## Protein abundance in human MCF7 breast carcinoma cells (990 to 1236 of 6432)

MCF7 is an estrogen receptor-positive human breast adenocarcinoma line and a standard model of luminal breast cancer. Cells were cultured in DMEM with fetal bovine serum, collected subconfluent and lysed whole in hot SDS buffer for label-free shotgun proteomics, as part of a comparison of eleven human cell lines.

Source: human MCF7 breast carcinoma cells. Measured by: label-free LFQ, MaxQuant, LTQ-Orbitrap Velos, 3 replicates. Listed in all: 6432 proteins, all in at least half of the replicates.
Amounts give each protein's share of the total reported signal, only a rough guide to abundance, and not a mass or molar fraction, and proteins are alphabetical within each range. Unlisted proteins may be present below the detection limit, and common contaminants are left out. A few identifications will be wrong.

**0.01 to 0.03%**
AACS, Acetoacetyl-CoA synthetase
ABHD14B, Putative protein-lysine deacylase ABHD14B
ACACA, Acetyl-CoA carboxylase 1
ACADVL, Very long-chain specific acyl-CoA dehydrogenase, mitochondrial
ACAT1, Acetyl-CoA acetyltransferase, mitochondrial
ACSL3, Fatty acid CoA ligase Acsl3
ADA, Adenosine deaminase
ADGRG6, Adhesion G-protein coupled receptor G6
ADI1, Acireductone dioxygenase
AGR2, Anterior gradient protein 2 homolog
AIF1L, Allograft inflammatory factor 1-like
AIP, AH receptor-interacting protein
AKR7A2, Aflatoxin B1 aldehyde reductase member 2
AKT1, RAC-alpha serine/threonine-protein kinase
ALDH7A1, Alpha-aminoadipic semialdehyde dehydrogenase
AP1M1, AP-1 complex subunit mu-1
APEH, Acylamino-acid-releasing enzyme
ARPC1B, Actin-related protein 2/3 complex subunit 1B
ARPC3, Actin-related protein 2/3 complex subunit 3
ATP6V1A, V-type proton ATPase catalytic subunit A
ATP6V1C1, V-type proton ATPase subunit C 1
ATXN2L, Ataxin-2-like protein
BAZ1A, Bromodomain adjacent to zinc finger domain protein 1A
BOLA2, BolA-like protein 2
BUB3, Mitotic checkpoint protein BUB3
CCDC6, Coiled-coil domain-containing protein 6
CD2AP, CD2-associated protein
CD59, CD59 glycoprotein
CD81, CD81 antigen
CERS2, Ceramide synthase 2
CHLSN, Protein cholesin
CIRBP, Cold-inducible RNA-binding protein
CKAP4, Cytoskeleton-associated protein 4
CLINT1, Clathrin interactor 1
CLPX, ATP-dependent clpX-like chaperone, mitochondrial
CLTB, Clathrin light chain B
CMC2, COX assembly mitochondrial protein 2 homolog
CMPK1, UMP-CMP kinase
CORO7, Coronin-7
COX6B1, Cytochrome c oxidase subunit 6B1
COX6C, Cytochrome c oxidase subunit 6C
CPNE3, Copine-3
CPSF3, Cleavage and polyadenylation specificity factor subunit 3
CSNK2B, Casein kinase II subunit beta
CSTF1, Cleavage stimulation factor subunit 1
CTR9, RNA polymerase-associated protein CTR9 homolog
CUL2, Cullin-2
DCTPP1, dCTP pyrophosphatase 1
DDX24, ATP-dependent RNA helicase DDX24
DDX41, Probable ATP-dependent RNA helicase DDX41
DHFR, Dihydrofolate reductase
DHRS7, Dehydrogenase/reductase SDR family member 7
DHTKD1, 2-oxoadipate dehydrogenase complex component E1
DIS3, Exosome complex exonuclease RRP44
DLAT, Dihydrolipoyllysine-residue acetyltransferase component of pyruvate dehydrogenase complex, mitochondrial
DNAJC3, DnaJ homolog subfamily C member 3
DPM1, Dolichol-phosphate mannosyltransferase subunit 1
DYNC1I2, Cytoplasmic dynein 1 intermediate chain 2
EHD4, EH domain-containing protein 4
EIF1, Eukaryotic translation initiation factor 1
EIF3J, Eukaryotic translation initiation factor 3 subunit J
EIF4G2, Eukaryotic translation initiation factor 4 gamma 2
ELAVL1, ELAV-like protein 1
ELOC, Elongin-C
EMC7, Endoplasmic reticulum membrane protein complex subunit 7
EPHX1, Epoxide hydrolase 1
ERGIC1, Endoplasmic reticulum-Golgi intermediate compartment protein 1
ESYT2, Extended synaptotagmin-2
EXOSC10, Exosome complex component 10
FHOD1, FH1/FH2 domain-containing protein 1
FKBP10, Peptidyl-prolyl cis-trans isomerase FKBP10
FKBP5, Peptidyl-prolyl cis-trans isomerase FKBP5
GAN, Gigaxonin
GCA, Grancalcin
GCDH, Glutaryl-CoA dehydrogenase, mitochondrial
GGCT, Gamma-glutamylcyclotransferase
GGH, Gamma-glutamyl hydrolase
GLS, Glutaminase kidney isoform, mitochondrial
GPS1, COP9 signalosome complex subunit 1
GRHPR, Glyoxylate reductase/hydroxypyruvate reductase
GRSF1, G-rich sequence factor 1
GSR, Glutathione reductase, mitochondrial
HACD3, Very-long-chain (3R)-3-hydroxyacyl-CoA dehydratase 3
HADH, Hydroxyacyl-coenzyme A dehydrogenase, mitochondrial
HCFC1, Putative uncharacterized protein HCFC1
HDHD5, Haloacid dehalogenase-like hydrolase domain-containing 5
HIBCH, 3-hydroxyisobutyryl-CoA hydrolase, mitochondrial
HMGB3, High mobility group protein B3
HMGCS1, Hydroxymethylglutaryl-CoA synthase, cytoplasmic
HNRNPUL1, Heterogeneous nuclear ribonucleoprotein U-like protein 1
HSPE1, 10 kDa heat shock protein, mitochondrial
HTATIP2, Protein HTATIP2
IDH1, Isocitrate dehydrogenase [NADP] cytoplasmic
IDI1, Isopentenyl-diphosphate Delta-isomerase 1
IGF2R, Cation-independent mannose-6-phosphate receptor
IQGAP3, Ras GTPase-activating-like protein IQGAP3
KHDRBS1, KH domain-containing, RNA-binding, signal transduction-associated protein 1
KLC1, Kinesin light chain 1
KPNA3, Importin subunit alpha-4
KYNU, Kynureninase
LAMTOR1, Ragulator complex protein LAMTOR1
LGALS1, Galectin-1
LGALS3, Galectin-3
LIMK2, LIM domain kinase 2
MACF1, Microtubule-actin cross-linking factor 1, isoforms 1/2/3/4/5
MAN2A1, Alpha-mannosidase 2
MAP4, Microtubule-associated protein 4
MCCC1, Methylcrotonoyl-CoA carboxylase subunit alpha, mitochondrial
MCTS1, Malignant T-cell-amplified sequence 1
MOB1A, MOB kinase activator 1A
MORF4L1, Mortality factor 4-like protein 1
MOV10, Helicase MOV-10
MRPL37, Large ribosomal subunit protein mL37
MRPL38, Large ribosomal subunit protein mL38
MRPS23, Small ribosomal subunit protein mS23
MTA2, Metastasis-associated protein MTA2
MTDH, Protein LYRIC
MVD, Diphosphomevalonate decarboxylase
MYDGF, Myeloid-derived growth factor
MYL12B/MYL12A, Myosin regulatory light chain 12B
MYL6, Myosin light polypeptide 6
MYO1B, Unconventional myosin-Ib
MYO5A, Unconventional myosin-Va
MYO5C, Unconventional myosin-Vc
NDUFAF2, NADH dehydrogenase [ubiquinone] 1 alpha subcomplex assembly factor 2
NDUFC2, NADH dehydrogenase [ubiquinone] 1 subunit C2
NOC3L, Nucleolar complex protein 3 homolog
NOMO2, BOS complex subunit NOMO2
NOP2, 28S rRNA (cytosine(4447)-C(5))-methyltransferase
NOP9, Nucleolar protein 9
NSDHL, Sterol-4-alpha-carboxylate 3-dehydrogenase, decarboxylating
NT5DC1, 5'-nucleotidase domain-containing protein 1
NUCB2, Nucleobindin-2
NUP133, Nuclear pore complex protein Nup133
OAT, Ornithine aminotransferase, mitochondrial
OSBP, Oxysterol-binding protein 1
OSBPL8, Oxysterol-binding protein-related protein 8
PAFAH1B2, Platelet-activating factor acetylhydrolase IB subunit alpha2
PBRM1, Protein polybromo-1
PCBD1, Pterin-4-alpha-carbinolamine dehydratase
PCYT1A, Choline-phosphate cytidylyltransferase A
PFKM, ATP-dependent 6-phosphofructokinase, muscle type
PGM2, Phosphopentomutase
PGP, Glycerol-3-phosphate phosphatase
PHIP, PH-interacting protein
PITPNB, Phosphatidylinositol transfer protein beta isoform
PLIN3, Perilipin-3
PNN, Pinin
PNPT1, Polyribonucleotide nucleotidyltransferase 1, mitochondrial
POFUT1, GDP-fucose protein O-fucosyltransferase 1
POLR2A, DNA-directed RNA polymerase II subunit RPB1
PPP1CB, Serine/threonine-protein phosphatase PP1-beta catalytic subunit
PPP2R2A, Serine/threonine-protein phosphatase 2A 55 kDa regulatory subunit B alpha isoform
PPP2R5D, Serine/threonine-protein phosphatase 2A 56 kDa regulatory subunit delta isoform
PPT1, Palmitoyl-protein thioesterase 1
PRKAR1A, cAMP-dependent protein kinase type I-alpha regulatory subunit
PRKCD, Protein kinase C delta type
PRPF31, U4/U6 small nuclear ribonucleoprotein Prp31
PRPF40A, Pre-mRNA-processing factor 40 homolog A
PRRC2A, Protein PRRC2A
PSMA2, Proteasome subunit alpha type-2
PSMD7, 26S proteasome non-ATPase regulatory subunit 7
PSME4, Proteasome activator complex subunit 4
PTBP3, Polypyrimidine tract-binding protein 3
PTCD1, Pentatricopeptide repeat-containing protein 1, mitochondrial
PTCD3, Small ribosomal subunit protein mS39
PYCARD, Apoptosis-associated speck-like protein containing a CARD
PYCR1, Pyrroline-5-carboxylate reductase 1, mitochondrial
RAB21, Ras-related protein Rab-21
RAB2A, Ras-related protein Rab-2A
RAB7A, Ras-related protein Rab-7a
RAD50, DNA repair protein RAD50
RAE1, mRNA export factor RAE1
RALY, RNA-binding protein Raly
RAP1B/RAP1BL, Ras-related protein Rap-1b
RBM3, RNA-binding protein 3
RCL1, RNA 3'-terminal phosphate cyclase-like protein
RFC4, Replication factor C subunit 4
RHOC, Rho-related GTP-binding protein RhoC
RIF1, Telomere-associated protein RIF1
RNF40, E3 ubiquitin-protein ligase BRE1B
RNPEP, Putative uncharacterized protein RNPEP
RPAP3, RNA polymerase II-associated protein 3
RPL22, Large ribosomal subunit protein eL22
RRM2, Ribonucleoside-diphosphate reductase subunit M2
S100A10, Protein S100-A10
S100A16, Protein S100-A16
S100A6, Protein S100-A6
SAFB, Scaffold attachment factor B1
SCAMP3, Secretory carrier-associated membrane protein 3
SCRIB, Protein scribble homolog
SEH1L, Nucleoporin SEH1
SEL1L, Protein sel-1 homolog 1
SEPHS1, Selenide, water dikinase 1
SEPTIN11, Septin-11
SERPINB1, Leukocyte elastase inhibitor
SETD3, Actin-histidine N-methyltransferase
SF1, Splicing factor 1
SF3A2, Splicing factor 3A subunit 2
SF3B4, Splicing factor 3B subunit 4
SKIC8, Superkiller complex protein 8
SMC4, Structural maintenance of chromosomes protein 4
SMCHD1, Structural maintenance of chromosomes flexible hinge domain-containing protein 1
SNRPC, U1 small nuclear ribonucleoprotein C
SNRPE, Small nuclear ribonucleoprotein E
SNU13, NHP2-like protein 1
SNX1, Sorting nexin-1
SNX5, Sorting nexin-5
SNX6, Sorting nexin-6
SQLE, Squalene monooxygenase
SRPK2, SRSF protein kinase 2
SRRM2, Serine/arginine repetitive matrix protein 2
STAG2, Cohesin subunit SA-2
STARD10, START domain-containing protein 10
STK26, Serine/threonine-protein kinase 26
STOML2, Stomatin-like protein 2, mitochondrial
SUPT6H, Transcription elongation factor SPT6
TBCA, Tubulin-specific chaperone A
TBCD, Tubulin-specific chaperone D
TBL3, Transducin beta-like protein 3
TCAF1, TRPM8 channel-associated factor 1
THEM6, Protein THEM6
THOC6, THO complex subunit 6
TM9SF3, Transmembrane 9 superfamily member 3
TMA16, Translation machinery-associated protein 16
TMED2, Transmembrane emp24 domain-containing protein 2
TMED9, Transmembrane emp24 domain-containing protein 9
TOR1AIP1, Torsin-1A-interacting protein 1
TPD52, Tumor protein D52
TPM4, Tropomyosin alpha-4 chain
TPP2, Tripeptidyl-peptidase 2
TPX2, Targeting protein for Xklp2
TSN, Translin
TSR1, Pre-rRNA-processing protein TSR1 homolog
TUBG1, Tubulin gamma-1 chain
U2SURP, U2 snRNP-associated SURP motif-containing protein
UBE2I, SUMO-conjugating enzyme UBC9
UBE2Z, Ubiquitin-conjugating enzyme E2 Z
UBE3C, Ubiquitin-protein ligase E3C
UBR7, Putative E3 ubiquitin-protein ligase UBR7
UCK2, Uridine-cytidine kinase 2
UTP15, U3 small nucleolar RNA-associated protein 15 homolog
VCL, Vinculin
VTA1, Vacuolar protein sorting-associated protein VTA1 homolog
WDHD1, WD repeat and HMG-box DNA-binding protein 1
WDR12, Ribosome biogenesis protein WDR12
WDR3, WD repeat-containing protein 3